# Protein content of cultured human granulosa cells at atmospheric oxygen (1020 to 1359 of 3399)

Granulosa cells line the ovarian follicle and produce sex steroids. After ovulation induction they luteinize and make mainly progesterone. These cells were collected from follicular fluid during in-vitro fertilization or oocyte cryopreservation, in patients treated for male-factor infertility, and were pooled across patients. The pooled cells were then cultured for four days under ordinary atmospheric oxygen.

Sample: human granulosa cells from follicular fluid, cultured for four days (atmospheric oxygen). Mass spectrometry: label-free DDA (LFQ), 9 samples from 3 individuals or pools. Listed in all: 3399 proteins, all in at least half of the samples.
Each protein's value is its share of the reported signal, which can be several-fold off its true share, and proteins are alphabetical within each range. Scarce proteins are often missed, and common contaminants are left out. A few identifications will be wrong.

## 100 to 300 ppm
Gene	Description
AARS1	Alanine--tRNA ligase, cytoplasmic
ABCD1	ATP-binding cassette sub-family D member 1
ABHD6	Monoacylglycerol lipase ABHD6
ACAD9	Complex I assembly factor ACAD9, mitochondrial
ACADSB	Short/branched chain specific acyl-CoA dehydrogenase, mitochondrial
ACOT1/ACOT2	Acyl-coenzyme A thioesterase 1
ACP1	Low molecular weight phosphotyrosine protein phosphatase
ACP3	Prostatic acid phosphatase
ACSF2	Medium-chain acyl-CoA ligase ACSF2, mitochondrial
ADAR	Double-stranded RNA-specific adenosine deaminase
AFDN	Afadin
AGPS	Alkyldihydroxyacetonephosphate synthase, peroxisomal
AIMP1	Aminoacyl tRNA synthase complex-interacting multifunctional protein 1
ALDH6A1	Methylmalonate-semialdehyde/malonate-semialdehyde dehydrogenase [acylating], mitochondrial
ANXA11	Annexin A11
AP1B1	AP-1 complex subunit beta-1
AP3B1	AP-3 complex subunit beta-1
ARF6	ADP-ribosylation factor 6
ARHGAP1	Rho GTPase-activating protein 1
ARL1	ADP-ribosylation factor-like protein 1
ARL3	ADP-ribosylation factor-like protein 3
ARL8A	ADP-ribosylation factor-like protein 8A
ARPC1A	Actin-related protein 2/3 complex subunit 1A
ATP6V1B2	V-type proton ATPase subunit B, brain isoform
ATP6V1C1	V-type proton ATPase subunit C 1
ATP6V1H	V-type proton ATPase subunit H
ATXN10	Ataxin-10
BCKDHA	2-oxoisovalerate dehydrogenase subunit alpha, mitochondrial
BLMH	Bleomycin hydrolase
BLVRB	Flavin reductase (NADPH)
BPNT2	Golgi-resident adenosine 3',5'-bisphosphate 3'-phosphatase
CA2	Carbonic anhydrase 2
CACYBP	Calcyclin-binding protein
CAPN1	Calpain-1 catalytic subunit
CAPN2	Calpain-2 catalytic subunit
CAPRIN1	Caprin-1
CCAR2	Cell cycle and apoptosis regulator protein 2
CCDC134	Coiled-coil domain-containing protein 134
CCDC47	PAT complex subunit CCDC47
CD276	CD276 antigen
CD44	CD44 antigen
CD46	Membrane cofactor protein
CD74	HLA class II histocompatibility antigen gamma chain
CD81	CD81 antigen
CDC37	Hsp90 co-chaperone Cdc37
CERS2	Ceramide synthase 2
CES2	Cocaine esterase
CFL2	Cofilin-2
CHMP4B	Charged multivesicular body protein 4b
CLIC4	Chloride intracellular channel protein 4
CLPP	ATP-dependent Clp protease proteolytic subunit, mitochondrial
CMPK1	UMP-CMP kinase
CNP	2',3'-cyclic-nucleotide 3'-phosphodiesterase
COL1A2	Collagen alpha-2(I) chain
COL4A2	Collagen alpha-2(IV) chain
COL6A3	Collagen alpha-3(VI) chain
COMMD9	COMM domain-containing protein 9
COPS2	COP9 signalosome complex subunit 2
COPS3	COP9 signalosome complex subunit 3
CORO1B	Coronin-1B
COX17	Cytochrome c oxidase copper chaperone
CPOX	Oxygen-dependent coproporphyrinogen-III oxidase, mitochondrial
CPT1A	Carnitine O-palmitoyltransferase 1, liver isoform
CPT2	Carnitine O-palmitoyltransferase 2, mitochondrial
CRTAP	Cartilage-associated protein
CSDE1	Cold shock domain-containing protein E1
CTTN	Src substrate cortactin
CUL5	Cullin-5
CYB5R1	NADH-cytochrome b5 reductase 1
CYCS	Cytochrome c
DAP3	Small ribosomal subunit protein mS29
DBNL	Drebrin-like protein
DCTN1	Dynactin subunit 1
DDAH1	N(G),N(G)-dimethylarginine dimethylaminohydrolase 1
DDB1	DNA damage-binding protein 1
DDRGK1	DDRGK domain-containing protein 1
DDX6	Probable ATP-dependent RNA helicase DDX6
DHX30	ATP-dependent RNA helicase DHX30
DKC1	H/ACA ribonucleoprotein complex subunit DKC1
DNAJA3	DnaJ homolog subfamily A member 3, mitochondrial
DNAJC1	DnaJ homolog subfamily C member 1
DNAJC11	DnaJ homolog subfamily C member 11
DNM2	Dynamin-2
DPP3	Dipeptidyl peptidase 3
DPP7	Dipeptidyl peptidase 2
DSG3	Desmoglein-3
DSP	Desmoplakin
EEF1E1	Eukaryotic translation elongation factor 1 epsilon-1
EFTUD2	116 kDa U5 small nuclear ribonucleoprotein component
EHD1	EH domain-containing protein 1
EIF3B	Eukaryotic translation initiation factor 3 subunit B
EIF3D	Eukaryotic translation initiation factor 3 subunit D
EIF3E	Eukaryotic translation initiation factor 3 subunit E
EIF3G	Eukaryotic translation initiation factor 3 subunit G
EIF3H	Eukaryotic translation initiation factor 3 subunit H
EIF3I	Eukaryotic translation initiation factor 3 subunit I
EIF3K	Eukaryotic translation initiation factor 3 subunit K
EIF4E	Eukaryotic translation initiation factor 4E
EIF5	Eukaryotic translation initiation factor 5
EIF6	Eukaryotic translation initiation factor 6
EMD	Emerin
ENDOD1	Endonuclease domain-containing 1 protein
ERLIN1	Erlin-1
ESD	S-formylglutathione hydrolase
ESYT2	Extended synaptotagmin-2
ETF1	Eukaryotic peptide chain release factor subunit 1
FAF2	FAS-associated factor 2
FAHD2A/FAHD2B	Oxaloacetate tautomerase FAHD2A, mitochondrial
FAM3C	Protein FAM3C
FBL	rRNA 2'-O-methyltransferase fibrillarin
FECH	Ferrochelatase, mitochondrial
FKBP8	Peptidyl-prolyl cis-trans isomerase FKBP8
FLII	Protein flightless-1 homolog
FTL	Ferritin light chain
FUS	RNA-binding protein FUS
GAA	Lysosomal alpha-glucosidase
GALNT1	Polypeptide N-acetylgalactosaminyltransferase 1
GBA1	Lysosomal acid glucosylceramidase
GCN1	Stalled ribosome sensor GCN1
GFM1	Elongation factor G, mitochondrial
GLRX5	Glutaredoxin-related protein 5, mitochondrial
GOLGB1	Golgin subfamily B member 1
GOT1	Aspartate aminotransferase, cytoplasmic
GPX8	Probable glutathione peroxidase 8
GRSF1	G-rich sequence factor 1
GSN	Gelsolin
GSPT2	Eukaryotic peptide chain release factor GTP-binding subunit ERF3B
GSS	Glutathione synthetase
HAGH	Hydroxyacylglutathione hydrolase, mitochondrial
HARS1	Histidine--tRNA ligase, cytoplasmic
HDLBP	Vigilin
HECTD1	E3 ubiquitin-protein ligase HECTD1
HGS	Hepatocyte growth factor-regulated tyrosine kinase substrate
HM13	Signal peptide peptidase
HNRNPA0	Heterogeneous nuclear ribonucleoprotein A0
HNRNPH2	Heterogeneous nuclear ribonucleoprotein H2
HPRT1	Hypoxanthine-guanine phosphoribosyltransferase
HS2ST1	Heparan sulfate 2-O-sulfotransferase 1
HSPG2	Basement membrane-specific heparan sulfate proteoglycan core protein
HYPK	Huntingtin-interacting protein K
IDH2	Isocitrate dehydrogenase [NADP], mitochondrial
IDH3B	Isocitrate dehydrogenase [NAD] subunit beta, mitochondrial
IDI1	Isopentenyl-diphosphate Delta-isomerase 1
IER3IP1	Immediate early response 3-interacting protein 1
IFITM3/IFITM1/IFITM2	Interferon-induced transmembrane protein 3
IGF2R	Cation-independent mannose-6-phosphate receptor
IKBIP	Inhibitor of nuclear factor kappa-B kinase-interacting protein
ILK	Scaffold protein ILK
ITGAV	Integrin alpha-V
KIF5B	Kinesin-1 heavy chain
KYAT3	Kynurenine--oxoglutarate transaminase 3
LACTB	Serine beta-lactamase-like protein LACTB, mitochondrial
LAMTOR1	Ragulator complex protein LAMTOR1
LAMTOR5	Ragulator complex protein LAMTOR5
LAP3	Cytosol aminopeptidase
LIMS1	LIM and senescent cell antigen-like-containing domain protein 1
LIN7C	Protein lin-7 homolog C
LRP1	Prolow-density lipoprotein receptor-related protein 1
LRRC47	Leucine-rich repeat-containing protein 47
LYPLA2	Acyl-protein thioesterase 2
MACF1	Microtubule actin crosslinking factor 1
MAGT1	Dolichyl-diphosphooligosaccharide--protein glycosyltransferase subunit MAGT1
MAOB	Amine oxidase [flavin-containing] B
MAP1LC3B/MAP1LC3B2	Microtubule-associated protein 1 light chain 3 beta
MAPK1	Mitogen-activated protein kinase 1
MAPRE1	Microtubule-associated protein RP/EB family member 1
MCCC2	Methylcrotonoyl-CoA carboxylase beta chain, mitochondrial
MESD	LRP chaperone MESD
METAP2	Methionine aminopeptidase 2
MFGE8	Lactadherin
MGST3	Glutathione S-transferase 3, mitochondrial
MIX23	Protein MIX23
MMAB	Corrinoid adenosyltransferase MMAB
MOV10	Helicase MOV-10
MPI	Mannose-6-phosphate isomerase
MPST	3-mercaptopyruvate sulfurtransferase
MSRB2	Methionine-R-sulfoxide reductase B2, mitochondrial
MTAP	S-methyl-5'-thioadenosine phosphorylase
MTARC2	Mitochondrial amidoxime reducing component 2
MTCH1	Mitochondrial carrier homolog 1
MTX2	Metaxin-2
MVD	Diphosphomevalonate decarboxylase
MYL9	Myosin regulatory light polypeptide 9
MYO1B	Unconventional myosin-Ib
MYO1C	Unconventional myosin-Ic
NAXE	NAD(P)H-hydrate epimerase
NCEH1	Neutral cholesterol ester hydrolase 1
NCSTN	Nicastrin
NDRG1	Protein NDRG1
NDUFA8	NADH dehydrogenase [ubiquinone] 1 alpha subcomplex subunit 8
NDUFB11	NADH dehydrogenase [ubiquinone] 1 beta subcomplex subunit 11, mitochondrial
NDUFB3	NADH dehydrogenase [ubiquinone] 1 beta subcomplex subunit 3
NDUFC2	NADH dehydrogenase [ubiquinone] 1 subunit C2
NDUFS3	NADH dehydrogenase [ubiquinone] iron-sulfur protein 3, mitochondrial
NDUFS7	NADH dehydrogenase [ubiquinone] iron-sulfur protein 7, mitochondrial
NEU1	Sialidase-1
NIBAN2	Protein Niban 2
NIPSNAP2	Protein NipSnap homolog 2
NPTN	Neuroplastin
NSFL1C	NSFL1 cofactor p47
NUDT21	Cleavage and polyadenylation specificity factor subunit 5
NUMA1	Nuclear mitotic apparatus protein 1
NUP155	Nuclear pore complex protein Nup155
NUP205	Nuclear pore complex protein Nup205
NUP210	Nuclear pore membrane glycoprotein 210
OAT	Ornithine aminotransferase, mitochondrial
OTUB1	Ubiquitin thioesterase OTUB1
OXSR1	Serine/threonine-protein kinase OSR1
P3H1	Prolyl 3-hydroxylase 1
PABPC4	Polyadenylate-binding protein 4
PAFAH1B1	Platelet-activating factor acetylhydrolase IB subunit beta
PAK2	Serine/threonine-protein kinase PAK 2
PAM16	Mitochondrial import inner membrane translocase subunit TIM16
PARP1	Poly [ADP-ribose] polymerase 1
PBXIP1	Pre-B-cell leukemia transcription factor-interacting protein 1
PC	Pyruvate carboxylase, mitochondrial
PCCA	Propionyl-CoA carboxylase alpha chain, mitochondrial
PDCD5	Programmed cell death protein 5
PDCD6	Programmed cell death protein 6
PDIA5	Protein disulfide-isomerase A5
PDXDC1	Pyridoxal-dependent decarboxylase domain-containing protein 1
PEA15	Astrocytic phosphoprotein PEA-15
PFDN2	Prefoldin subunit 2
PFDN6	Prefoldin subunit 6
PHEX	Phosphate-regulating neutral endopeptidase PHEX
PHGDH	D-3-phosphoglycerate dehydrogenase
PICALM	Phosphatidylinositol-binding clathrin assembly protein
PITPNB	Phosphatidylinositol transfer protein beta isoform
POFUT1	GDP-fucose protein O-fucosyltransferase 1
POGLUT1	Protein O-glucosyltransferase 1
PRCP	Lysosomal Pro-X carboxypeptidase
PRKACA	cAMP-dependent protein kinase catalytic subunit alpha
PRKAR1A	cAMP-dependent protein kinase type I-alpha regulatory subunit
PRKRA	Interferon-inducible double-stranded RNA-dependent protein kinase activator A
PRMT1	Protein arginine N-methyltransferase 1
PRPF8	Pre-mRNA-processing-splicing factor 8
PSMB3	Proteasome subunit beta type-3
PSMB5	Proteasome subunit beta type-5
PSMB8	Proteasome subunit beta type-8
PSMC1	26S proteasome regulatory subunit 4
PSMC4	26S proteasome regulatory subunit 6B
PSMD14	26S proteasome non-ATPase regulatory subunit 14
PSMD3	26S proteasome non-ATPase regulatory subunit 3
PSMD8	26S proteasome non-ATPase regulatory subunit 8
PTBP3	Polypyrimidine tract-binding protein 3
PTCD3	Small ribosomal subunit protein mS39
PTGES2	Prostaglandin E synthase 2
QKI	KH domain-containing RNA-binding protein QKI
RAB21	Ras-related protein Rab-21
RAB8A	Ras-related protein Rab-8A
RANGAP1	Ran GTPase-activating protein 1
RAP1GDS1	Rap1 GTPase-GDP dissociation stimulator 1
RBM4/RBM4B	RNA-binding protein 4
RCN3	Reticulocalbin-3
RER1	Protein RER1
RMDN1	Regulator of microtubule dynamics protein 1
RPS27L	Ribosomal protein eS27-like
RUVBL2	RuvB-like 2
SARNP	SAP domain-containing ribonucleoprotein
SCAMP2	Secretory carrier-associated membrane protein 2
SCFD1	Sec1 family domain-containing protein 1
SDHB	Succinate dehydrogenase [ubiquinone] iron-sulfur subunit, mitochondrial
SEC24C	Protein transport protein Sec24C
SEC31A	Protein transport protein Sec31A
SEC61A1/SEC61A2	Protein transport protein Sec61 subunit alpha isoform 1
SEC63	Translocation protein SEC63 homolog
SELENOF	Selenoprotein F
SERPINB2	Plasminogen activator inhibitor 2
SF3A1	Splicing factor 3A subunit 1
SF3B1	Splicing factor 3B subunit 1
SF3B2	Splicing factor 3B subunit 2
SF3B3	Splicing factor 3B subunit 3
SH3GLB1	Endophilin-B1
SKIC8	Superkiller complex protein 8
SLC1A5	Neutral amino acid transporter B(0)
SLC25A24	Mitochondrial adenyl nucleotide antiporter SLC25A24
SLC2A1	Solute carrier family 2, facilitated glucose transporter member 1
SLC4A1	Band 3 anion transport protein
SNCA	Alpha-synuclein
SNRNP200	U5 small nuclear ribonucleoprotein 200 kDa helicase
SNRPA1	U2 small nuclear ribonucleoprotein A'
SNRPC	U1 small nuclear ribonucleoprotein C
SNRPD2	Small nuclear ribonucleoprotein Sm D2
SNX2	Sorting nexin-2
SPCS1	Signal peptidase complex subunit 1
SQLE	Squalene monooxygenase
SRI	Sorcin
SRM	Spermidine synthase
SRPRB	Signal recognition particle receptor subunit beta
SRSF10	Serine/arginine-rich splicing factor 10
ST3GAL4	CMP-N-acetylneuraminate-beta-galactosamide-alpha-2,3-sialyltransferase 4
STAT1	Signal transducer and activator of transcription 1-alpha/beta
STAU1	Double-stranded RNA-binding protein Staufen homolog 1
STX4	Syntaxin-4
SUCLG2	Succinate--CoA ligase [GDP-forming] subunit beta, mitochondrial
SUGT1	Protein SGT1 homolog
SYNPO	Synaptopodin
SYPL1	Synaptophysin-like protein 1
TAGLN	Transgelin
TAP1	Antigen peptide transporter 1
TARDBP	TAR DNA-binding protein 43
TBL2	Transducin beta-like protein 2
TIMM10	Mitochondrial import inner membrane translocase subunit Tim10
TJP1	Tight junction protein 1
TM7SF2	Delta(14)-sterol reductase TM7SF2
TM9SF2	Transmembrane 9 superfamily member 2
TM9SF4	Transmembrane 9 superfamily member 4
TMEM205	Transmembrane protein 205
TMEM245	Transmembrane protein 245
TMEM43	Transmembrane protein 43
TMPO	Lamina-associated polypeptide 2, isoforms beta/gamma
TNC	Tenascin
TNPO3	Transportin-3
TOMM22	Mitochondrial import receptor subunit TOM22 homolog
TOMM34	Mitochondrial import receptor subunit TOM34
TOMM40	Mitochondrial import receptor subunit TOM40 homolog
TOMM70	Mitochondrial import receptor subunit TOM70
TPM1	Tropomyosin alpha-1 chain
TRMT10C	tRNA methyltransferase 10 homolog C
TSFM	Elongation factor Ts, mitochondrial
TSN	Translin
TTLL12	Tubulin--tyrosine ligase-like protein 12
TUBB3	Tubulin beta-3 chain
TXN2	Thioredoxin, mitochondrial
TXNDC17	Thioredoxin domain-containing protein 17
TXNL1	Thioredoxin-like protein 1
TXNRD2	Thioredoxin reductase 2, mitochondrial
UBE2M	NEDD8-conjugating enzyme Ubc12
UQCR10	Cytochrome b-c1 complex subunit 9
UROD	Uroporphyrinogen decarboxylase
USP9X	Ubiquitin carboxyl-terminal hydrolase 9X
VPS26A	Vacuolar protein sorting-associated protein 26A
VPS29	Vacuolar protein sorting-associated protein 29
VPS45	Vacuolar protein sorting-associated protein 45
VPS52	Vacuolar protein sorting-associated protein 52 homolog
WDFY3	WD repeat and FYVE domain-containing protein 3
WFS1	Wolframin
XPO1	Exportin-1
YWHAH	14-3-3 protein eta
ZYX	Zyxin